== Ubiquitin-conjugating enzyme E2 variant (RHTO_04244) in Rhodotorula toruloides ==

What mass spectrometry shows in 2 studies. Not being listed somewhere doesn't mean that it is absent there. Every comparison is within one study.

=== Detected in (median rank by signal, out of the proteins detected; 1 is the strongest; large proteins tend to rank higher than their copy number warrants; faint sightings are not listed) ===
- cultured cells	rank 1200 of 3000 (2 studies, 410 to 2000)

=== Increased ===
- Rhodotorula toruloides CBS 14 cells grown in batch bioreactor cultures under nitrogen limitation | xylose vs glucose as sole carbon source | 4.8x (n=3)
- Rhodotorula toruloides cells grown on xylose in batch bioreactors | 120 h stationary phase vs 48 h exponential phase | 1.6x (n=3)
- Rhodotorula toruloides cells grown on xylose in batch bioreactors | 168 h late stationary phase vs 48 h exponential phase | 1.7x (n=3)